# MTX2 (Metaxin 2), Chlorocebus sabaeus

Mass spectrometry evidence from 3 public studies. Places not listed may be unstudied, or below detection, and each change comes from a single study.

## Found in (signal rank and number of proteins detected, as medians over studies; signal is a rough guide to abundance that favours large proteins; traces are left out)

COS-7 cells [no. 920 of 7900 (1 study)]
Vero E6 cells (Chlorocebus sabaeus with Severe acute respiratory syndrome coronavirus 2) [no. 1600 of 5300 (2 studies, 1500 to 1600)]
Vero E6 cells [no. 1700 of 6100 (1 study)]